Mus musculus Chst15 Carbohydrate sulfotransferase 15 [Q91XQ5]

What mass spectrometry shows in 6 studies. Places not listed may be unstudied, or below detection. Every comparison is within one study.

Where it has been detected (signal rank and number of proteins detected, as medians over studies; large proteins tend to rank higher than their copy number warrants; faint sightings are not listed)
* cerebrospinal fluid — no. 890 of 1900 (3 studies, 560 to 950)
* blood plasma — no. 900 of 1700 (2 studies, 660 to 1100)
* somites — no. 4100 of 7800 (1 study)
* anterior presomitic mesoderm — no. 4200 of 7800 (1 study)
* posterior presomitic mesoderm — no. 4200 of 7800 (1 study)